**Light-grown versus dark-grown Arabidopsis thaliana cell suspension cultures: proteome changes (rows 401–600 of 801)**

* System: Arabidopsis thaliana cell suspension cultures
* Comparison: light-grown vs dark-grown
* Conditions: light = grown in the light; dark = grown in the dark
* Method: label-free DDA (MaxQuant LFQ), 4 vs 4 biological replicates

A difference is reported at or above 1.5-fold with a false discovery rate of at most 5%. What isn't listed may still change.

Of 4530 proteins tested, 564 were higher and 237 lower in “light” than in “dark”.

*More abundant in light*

| gene or accession | description | factor | replicates agreeing | q |
| --- | --- | --- | --- | --- |
| CHLP | Geranylgeranyl diphosphate reductase, chloroplastic | 3x | 4/4 | 5e-05 |
| At1g32220 | Uncharacterized protein At1g32220, chloroplastic | 2.9x | 4/4 | 2e-06 |
| At3g55800 | Sedoheptulose-1,7-bisphosphatase, chloroplastic | 2.9x | 4/4 | 9e-07 |
| At4g09750 | NAD(P)-binding Rossmann-fold superfamily protein | 2.9x | 4/4 | 6e-05 |
| AT5G23760.1 | Copper transport protein family | 2.9x | 4/4 | 0.0004 |
| FER4 | Ferritin-4, chloroplastic | 2.9x | 4/4 | 4e-06 |
| CHLM | Magnesium protoporphyrin IX methyltransferase, chloroplastic | 2.8x | 4/4 | 0.0004 |
| AT5G42070.1 | hypothetical protein | 2.8x | 4/4 | 0.001 |
| ATPC1 | ATP synthase gamma chain 1, chloroplastic | 2.8x | 4/4 | 2e-05 |
| NIT3 | Nitrilase 3 | 2.8x | 4/4 | 2e-05 |
| PGIP1 | Polygalacturonase inhibitor 1 | 2.7x | 4/4 | 4e-05 |
| AT5G36790.3 | Haloacid dehalogenase-like hydrolase (HAD) superfamily protein | 2.7x | 4/4 | 0.0002 |
| FER3 | Ferritin-3, chloroplastic | 2.7x | 4/4 | 6e-06 |
| GSTF6 | Glutathione S-transferase F6 | 2.7x | 4/4 | 2e-05 |
| MSRB1 | Peptide methionine sulfoxide reductase B1, chloroplastic | 2.7x | 4/4 | 4e-05 |
| At3g61260 | Uncharacterized protein At3g61260 | 2.7x | 4/4 | 0.0001 |
| At3g15360 | Thioredoxin M4, chloroplastic | 2.7x | 4/4 | 0.0009 |
| VTE4 | Tocopherol O-methyltransferase, chloroplastic | 2.6x | 4/4 | 0.007 |
| RPL21 | Large ribosomal subunit protein bL21c | 2.6x | 4/4 | 0.0004 |
| GSTF9 | Glutathione S-transferase F9 | 2.6x | 4/4 | 8e-06 |
| At4g32260 | ATPase%2C F0 complex%2C subunit B/B%2C bacterial/chloroplast | 2.6x | 4/4 | 0.0002 |
| PER34 | Peroxidase 34 | 2.6x | 4/4 | 1e-06 |
| At2g44870 | replicase polyprotein 1ab protein | 2.6x | 4/4 | 0.001 |
| PAP1 | Probable plastid-lipid-associated protein 1, chloroplastic | 2.6x | 4/4 | 2e-05 |
| PXG4 | Probable peroxygenase 4 | 2.6x | 3/3 | 0.01 |
| XERO2 | Dehydrin Xero 2 | 2.6x | 3/3 | 0.02 |
| PES1 | Phytyl ester synthase 1, chloroplastic | 2.6x | 4/4 | 0.0004 |
| HMGCL | Hydroxymethylglutaryl-CoA lyase, mitochondrial | 2.6x | 4/4 | 0.0003 |
| VTE3 | 2-methyl-6-phytyl-1,4-hydroquinone methyltransferase, chloroplastic | 2.6x | 4/4 | 3e-05 |
| NCER2 | Neutral ceramidase 2 | 2.5x | 4/4 | 4e-05 |
| RPL12C/RPL12A | Large ribosomal subunit protein bL12cx | 2.5x | 4/4 | 0.0001 |
| ATHX | Thioredoxin X, chloroplastic | 2.5x | 4/4 | 0.004 |
| AAE15 | Long-chain-fatty-acid--[acyl-carrier-protein] ligase AEE15, chloroplastic | 2.5x | 4/4 | 0.0002 |
| AT1G19740.1 | ATP-dependent protease La (LON) domain protein | 2.5x | 2/2 | 0.03 |
| NDC1 | Alternative NAD(P)H-ubiquinone oxidoreductase C1, chloroplastic/mitochondrial | 2.5x | 4/4 | 0.0002 |
| DEGP2 | Protease Do-like 2, chloroplastic | 2.5x | 4/4 | 0.002 |
| CYFBP | Fructose-1,6-bisphosphatase, cytosolic | 2.5x | 4/4 | 4e-06 |
| CEL1 | Endoglucanase 8 | 2.5x | 4/4 | 0.006 |
| atpB | ATP synthase subunit beta, chloroplastic | 2.5x | 4/4 | 2e-05 |
| ALDH2B4 | Aldehyde dehydrogenase family 2 member B4, mitochondrial | 2.5x | 4/4 | 1e-05 |
| PTAC5 | Protein disulfide isomerase pTAC5, chloroplastic | 2.4x | 4/4 | 0.0002 |
| At1g63010 | SPX domain-containing membrane protein At1g63010 | 2.4x | 2/2 | 0.04 |
| FTRA2 | Ferredoxin-thioredoxin reductase subunit A2, chloroplastic | 2.4x | 4/4 | 0.006 |
| At5g58330 | Malate dehydrogenase [NADP], chloroplastic | 2.4x | 4/4 | 4e-06 |
| UGT89C1 | Flavonol 7-O-rhamnosyltransferase | 2.4x | 4/4 | 0.01 |
| ATPD | ATP synthase subunit delta, chloroplastic | 2.4x | 4/4 | 0.002 |
| NIT1 | Nitrilase 1 | 2.4x | 4/4 | 2e-06 |
| LPA3 | Protein LPA3 | 2.4x | 4/4 | 0.002 |
| ALDH3I1 | Aldehyde dehydrogenase family 3 member I1, chloroplastic | 2.4x | 4/4 | 0.0009 |
| SOQ1 | Protein SUPPRESSOR OF QUENCHING 1, chloroplastic | 2.4x | 4/4 | 3e-05 |
| CAR8 | Protein C2-DOMAIN ABA-RELATED 8 | 2.4x | 4/4 | 0.007 |
| ZFN1 | Zinc finger CCCH domain-containing protein 33 | 2.3x | 4/4 | 0.004 |
| OPR3 | 12-oxophytodienoate reductase 3 | 2.3x | 4/4 | 0.0006 |
| rps11 | Small ribosomal subunit protein uS11c | 2.3x | 3/3 | 0.007 |
| At5g08650 | Translation factor GUF1 homolog, chloroplastic | 2.3x | 4/4 | 0.004 |
| NPF2.10 | Protein NRT1/ PTR FAMILY 2.10 | 2.3x | 3/3 | 0.004 |
| CHI-B | Basic endochitinase B | 2.3x | 4/4 | 0.0006 |
| At5g02240 | Uncharacterized protein At5g02240 | 2.3x | 4/4 | 2e-05 |
| At1g03680 | Thioredoxin M1, chloroplastic | 2.3x | 4/4 | 3e-05 |
| STR16 | Thiosulfate sulfurtransferase 16, chloroplastic | 2.3x | 4/4 | 0.009 |
| PAP8 | Probable plastid-lipid-associated protein 8, chloroplastic | 2.3x | 3/3 | 0.002 |
| PIP1-2/PIP1-1 | Aquaporin PIP1-2 | 2.3x | 3/3 | 0.0007 |
| CHLI1 | Magnesium-chelatase subunit ChlI-1, chloroplastic | 2.3x | 4/4 | 2e-05 |
| rpl14 | Large ribosomal subunit protein uL14c | 2.3x | 4/4 | 0.0004 |
| HEMC | Porphobilinogen deaminase, chloroplastic | 2.3x | 4/4 | 2e-05 |
| FBA1 | Fructose-bisphosphate aldolase 1, chloroplastic | 2.3x | 4/4 | 4e-07 |
| ISPH | 4-hydroxy-3-methylbut-2-enyl diphosphate reductase, chloroplastic | 2.3x | 4/4 | 4e-06 |
| AT2G35820 | ureidoglycolate hydrolase | 2.3x | 4/4 | 0.02 |
| AT5G14910 | Heavy metal transport/detoxification superfamily protein | 2.2x | 4/4 | 0.0003 |
| At2g41040 | Uncharacterized methyltransferase At2g41040, chloroplastic | 2.2x | 4/4 | 0.0004 |
| CLPF | Clp protease adapter protein ClpF, chloroplastic | 2.2x | 4/4 | 3e-05 |
| STR11 | Rhodanese-like domain-containing protein 11, chloroplastic | 2.2x | 4/4 | 0.009 |
| At5g57040 | Lactoylglutathione lyase / glyoxalase I family protein | 2.2x | 4/4 | 0.03 |
| FER2 | Ferritin-2, chloroplastic | 2.2x | 4/4 | 0.0001 |
| DVR | Divinyl chlorophyllide a 8-vinyl-reductase, chloroplastic | 2.2x | 4/4 | 0.01 |
| rps7-A | Small ribosomal subunit protein uS7cz/uS7cy | 2.2x | 4/4 | 0.0004 |
| CP12-1 | Calvin cycle protein CP12-1, chloroplastic | 2.2x | 4/4 | 0.009 |
| SQD1 | UDP-sulfoquinovose synthase, chloroplastic | 2.2x | 4/4 | 0.003 |
| PAP13 | Probable plastid-lipid-associated protein 13, chloroplastic | 2.2x | 4/4 | 7e-06 |
| At3g15090 | GroES-like zinc-binding alcohol dehydrogenase family protein | 2.2x | 4/4 | 2e-05 |
| CCR1 | Cinnamoyl-CoA reductase 1 | 2.2x | 4/4 | 0.001 |
| GBSS1 | Granule-bound starch synthase 1, chloroplastic/amyloplastic | 2.2x | 4/4 | 0.005 |
| rpl22 | Large ribosomal subunit protein uL22c | 2.2x | 4/4 | 0.02 |
| AT5G17000 | Zinc-binding dehydrogenase family protein | 2.2x | 4/4 | 0.004 |
| At3g61200 | Thioesterase superfamily protein | 2.2x | 4/4 | 0.01 |
| AT5G51220 | ubiquinol-cytochrome C chaperone family protein | 2.2x | 4/4 | 5e-05 |
| AT1G80030 | Molecular chaperone Hsp40/DnaJ family protein | 2.1x | 4/4 | 0.006 |
| RPS9 | Small ribosomal subunit protein uS9c | 2.1x | 4/4 | 0.0004 |
| AT5G11720.1 | Glycosyl hydrolases family 31 protein | 2.1x | 4/4 | 3e-05 |
| At1g53240 | Malate dehydrogenase 1, mitochondrial | 2.1x | 4/4 | 0.02 |
| RPL1 | Large ribosomal subunit protein uL1c | 2.1x | 4/4 | 0.01 |
| PDX2 | Probable pyridoxal 5'-phosphate synthase subunit PDX2 | 2.1x | 4/4 | 6e-05 |
| AT1G78780 | pathogenesis-related family protein | 2.1x | 4/4 | 6e-05 |
| rps3 | Small ribosomal subunit protein uS3c | 2.1x | 4/4 | 8e-05 |
| RPS20 | Small ribosomal subunit protein bS20c | 2.1x | 4/4 | 0.001 |
| P5CSA | Delta-1-pyrroline-5-carboxylate synthase A | 2.1x | 4/4 | 0.004 |
| THI1 | Thiamine thiazole synthase, chloroplastic | 2.1x | 4/4 | 0.002 |
| CITRX | Thioredoxin-like protein CITRX, chloroplastic | 2.1x | 4/4 | 0.008 |
| AT1G03220.1 | Eukaryotic aspartyl protease family protein | 2.1x | 4/4 | 0.005 |
| At5g16400 | Thioredoxin F2, chloroplastic | 2.1x | 4/4 | 0.001 |
| TRX8 | Thioredoxin H8 | 2.1x | 2/2 | 0.01 |
| OEP24B | Outer envelope pore protein 24B, chloroplastic | 2.1x | 4/4 | 0.0002 |
| AT5G15910 | NAD(P)-binding Rossmann-fold superfamily protein | 2.1x | 4/4 | 0.0002 |
| PAP3 | Probable plastid-lipid-associated protein 3, chloroplastic | 2.1x | 4/4 | 3e-05 |
| G6PD1 | Glucose-6-phosphate 1-dehydrogenase 1, chloroplastic | 2.1x | 4/4 | 0.0008 |
| HEME2 | Uroporphyrinogen decarboxylase 2, chloroplastic | 2.1x | 4/4 | 0.02 |
| REC2 | Protein REDUCED CHLOROPLAST COVERAGE 2 | 2.1x | 3/3 | 0.008 |
| RPL5 | Large ribosomal subunit protein uL5c | 2.1x | 4/4 | 9e-05 |
| AT5G18630 | alpha/beta-Hydrolases superfamily protein | 2.1x | 4/4 | 0.005 |
| CEQORH | Chloroplast envelope quinone oxidoreductase homolog | 2.1x | 4/4 | 3e-05 |
| AKR4C9 | NADPH-dependent aldo-keto reductase, chloroplastic | 2.1x | 4/4 | 0.008 |
| RPL9 | Large ribosomal subunit protein bL9c | 2.1x | 4/4 | 0.0004 |
| RPS16-1 | Small ribosomal subunit protein bS16cy | 2.1x | 4/4 | 0.0007 |
| PGK1 | Phosphoglycerate kinase 1, chloroplastic | 2.1x | 4/4 | 5e-06 |
| FKBP15-1 | Peptidyl-prolyl cis-trans isomerase FKBP15-1 | 2.1x | 3/3 | 0.03 |
| At2g37660 | Uncharacterized protein At2g37660, chloroplastic | 2.1x | 4/4 | 7e-05 |
| At5g47840 | Adenylate kinase 2, chloroplastic | 2.1x | 3/3 | 0.01 |
| TOM20-4 | Mitochondrial import receptor subunit TOM20-4 | 2.1x | 4/4 | 0.03 |
| 4CLL9 | 4-coumarate--CoA ligase-like 9 | 2.1x | 4/4 | 0.0001 |
| AT5G66920.1 | SKU5 similar 17 | 2.1x | 4/4 | 0.0001 |
| At1g67360 | REF/SRPP-like protein At1g67360 | 2.1x | 4/4 | 0.0004 |
| RPS17 | Small ribosomal subunit protein uS17c | 2.1x | 4/4 | 0.0001 |
| GLYK | D-glycerate 3-kinase, chloroplastic | 2x | 4/4 | 0.003 |
| PETs | Polyprotein of EF-Ts, chloroplastic | 2x | 4/4 | 5e-05 |
| AT1G15140.1 | FAD/NAD(P)-binding oxidoreductase | 2x | 4/4 | 3e-05 |
| DXS | 1-deoxy-D-xylulose-5-phosphate synthase, chloroplastic | 2x | 4/4 | 0.0005 |
| GH3.6 | Indole-3-acetic acid-amido synthetase GH3.6 | 2x | 4/4 | 0.002 |
| CYP18-3 | Peptidyl-prolyl cis-trans isomerase CYP18-3 | 2x | 4/4 | 0.0001 |
| At5g24460 | RING-H2 zinc finger protein | 2x | 4/4 | 0.002 |
| ADT4/ADT5 | Arogenate dehydratase 4, chloroplastic | 2x | 4/4 | 0.0001 |
| rpl2-A | Large ribosomal subunit protein uL2cz/uL2cy | 2x | 4/4 | 0.002 |
| PAP10 | Purple acid phosphatase 10 | 2x | 4/4 | 4e-05 |
| AT1G20225.1 | Thioredoxin superfamily protein | 2x | 4/4 | 0.0007 |
| HPD | 4-hydroxyphenylpyruvate dioxygenase | 2x | 4/4 | 0.009 |
| SFR2 | Galactolipid galactosyltransferase SFR2, chloroplastic | 2x | 4/4 | 0.0007 |
| PLDALPHA2 | Phospholipase D alpha 2 | 2x | 4/4 | 0.001 |
| NDA1 | Internal alternative NAD(P)H-ubiquinone oxidoreductase A1, mitochondrial | 2x | 4/4 | 0.0002 |
| APXS | L-ascorbate peroxidase S, chloroplastic/mitochondrial | 2x | 4/4 | 8e-06 |
| NDPK2 | Nucleoside diphosphate kinase II, chloroplastic | 2x | 4/4 | 0.0001 |
| RPL6 | Large ribosomal subunit protein uL6c | 2x | 4/4 | 0.01 |
| SS2 | Starch synthase 2, chloroplastic/amyloplastic | 2x | 4/4 | 0.008 |
| ASP3 | Aspartate aminotransferase 3, chloroplastic | 2x | 4/4 | 0.007 |
| SPS1 | Sucrose-phosphate synthase 1 | 2x | 4/4 | 0.0001 |
| FDC1 | Ferredoxin C 1, chloroplastic | 2x | 4/4 | 0.001 |
| VDAC2 | Mitochondrial outer membrane protein porin 2 | 2x | 4/4 | 9e-05 |
| At4g20830 | Berberine bridge enzyme-like 19 | 2x | 4/4 | 1e-05 |
| RPL10 | Large ribosomal subunit protein uL10c | 2x | 4/4 | 0.0009 |
| CYP97A3 | Protein LUTEIN DEFICIENT 5, chloroplastic | 2x | 4/4 | 0.0006 |
| YCF54 | Protein YCF54, chloroplastic | 2x | 4/4 | 0.004 |
| IF3-2/IF3-4 | Translation initiation factor IF3-2, chloroplastic | 2x | 4/4 | 0.01 |
| SECA1 | Protein translocase subunit SECA1, chloroplastic | 2x | 4/4 | 7e-05 |
| GSTU19 | Glutathione S-transferase U19 | 2x | 4/4 | 2e-05 |
| At3g14920 | Peptide-N4-(N-acetyl-beta-glucosaminyl)asparagine amidase A protein | 2x | 4/4 | 0.001 |
| CP33 | RNA-binding protein CP33, chloroplastic | 2x | 4/4 | 0.0002 |
| AT1G31160 | HISTIDINE TRIAD NUCLEOTIDE-BINDING 2 | 2x | 4/4 | 0.002 |
| AT4G16380 | Heavy metal transport/detoxification superfamily protein | 2x | 4/4 | 0.008 |

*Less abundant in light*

| id | description | factor | replicates agreeing | q |
| --- | --- | --- | --- | --- |
| TIF3B1 | Eukaryotic translation initiation factor 3 subunit B | 1.6x | 4/4 | 0.006 |
| AT1G61670 | Lung seven transmembrane receptor family protein | 1.6x | 3/3 | 0.02 |
| NRPA1 | DNA-directed RNA polymerase I subunit 1 | 1.6x | 4/4 | 0.007 |
| VTI12 | Vesicle transport v-SNARE 12 | 1.6x | 4/4 | 0.03 |
| DEGP9 | Protease Do-like 9 | 1.6x | 4/4 | 0.001 |
| DSK2A | Ubiquitin domain-containing protein DSK2a | 1.6x | 4/4 | 0.03 |
| HDT4 | Histone deacetylase HDT4 | 1.6x | 3/3 | 0.02 |
| AT5G56350.1 | Pyruvate kinase family protein | 1.6x | 4/4 | 0.001 |
| RAF24 | RAF-like serine/threonine-protein kinase 24 | 1.6x | 3/3 | 0.03 |
| AT3G49990.1 | Low temperature viability protein | 1.6x | 4/4 | 0.03 |
| PA200 | Proteasome activator subunit 4 | 1.6x | 3/3 | 0.03 |
| At4g26620 | Sucrase/ferredoxin-like family protein | 1.6x | 4/4 | 0.02 |
| MOR1 | Protein MOR1 | 1.6x | 4/4 | 0.0004 |
| CKB4/CKB3 | Putative casein kinase II subunit beta-4 | 1.5x | 3/3 | 0.05 |
| HDT1 | Histone deacetylase HDT1 | 1.5x | 4/4 | 0.04 |
| RPS24A | Small ribosomal subunit protein eS24z | 1.5x | 4/4 | 0.04 |
| TRM112A | Multifunctional methyltransferase subunit TRM112 homolog A | 1.5x | 4/4 | 0.0005 |
| At5g15810 | tRNA (guanine(26)-N(2))-dimethyltransferase 1 | 1.5x | 4/4 | 0.008 |
| At1g79990 | Coatomer subunit beta'-1 | 1.5x | 4/4 | 0.004 |
| TMN11 | Transmembrane 9 superfamily member 11 | 1.5x | 4/4 | 0.01 |
| AT3G33530 | Transducin family protein / WD-40 repeat family protein | 1.5x | 3/3 | 0.03 |
| TUBB1 | Tubulin beta-1 chain | 1.5x | 4/4 | 0.008 |
| At1g65030 | Transducin/WD40 repeat-like superfamily protein | 1.5x | 4/4 | 0.03 |
| RH30 | DEAD-box ATP-dependent RNA helicase 30 | 1.5x | 4/4 | 0.01 |
| LARP1A | La-related protein 1A | 1.5x | 4/4 | 0.04 |
| At2g22400 | S-adenosyl-L-methionine-dependent methyltransferases superfamily protein | 1.5x | 4/4 | 0.0005 |
| RBP47B | Polyadenylate-binding protein RBP47B | 1.5x | 4/4 | 0.01 |
| At1g06900 | Nardilysin-like | 1.5x | 4/4 | 0.0005 |
| EBP2 | Probable rRNA-processing protein EBP2 homolog | 1.5x | 4/4 | 0.01 |
| At5g67220 | FMN-linked oxidoreductases superfamily protein | 1.5x | 4/4 | 0.006 |
| At1g53070 | Lectin-like protein At1g53070 | 1.5x | 4/4 | 0.001 |
| MAP65-1 | 65-kDa microtubule-associated protein 1 | 1.5x | 4/4 | 0.003 |
| At2g02050 | NADH dehydrogenase [ubiquinone] 1 beta subcomplex subunit 7 | 1.5x | 4/4 | 0.008 |
| RRP45B | Exosome complex component RRP45B | 1.5x | 2/2 | 0.05 |
| RPL19C | Large ribosomal subunit protein eL19y | 1.5x | 4/4 | 0.004 |
| MAP2B | Methionine aminopeptidase 2B | 1.5x | 4/4 | 0.003 |
| TMK4 | Receptor-like kinase TMK4 | 1.5x | 4/4 | 0.008 |
| At4g15770 | RNA binding protein | 1.5x | 4/4 | 0.01 |
| ORP3B | Oxysterol-binding protein-related protein 3B | 1.5x | 4/4 | 0.03 |
| AT4G14930 | Survival protein SurE-like phosphatase/nucleotidase | 1.5x | 4/4 | 0.006 |
| AT4G18905 | Transducin/WD40 repeat-like superfamily protein | 1.5x | 4/4 | 0.02 |
| At5g61450 | P-loop containing nucleoside triphosphate hydrolases superfamily protein | 1.5x | 4/4 | 0.03 |
| TUBB8 | Tubulin beta-8 chain | 1.5x | 4/4 | 0.03 |
| HDG6 | Homeobox-leucine zipper protein HDG6 | 1.5x | 4/4 | 0.0005 |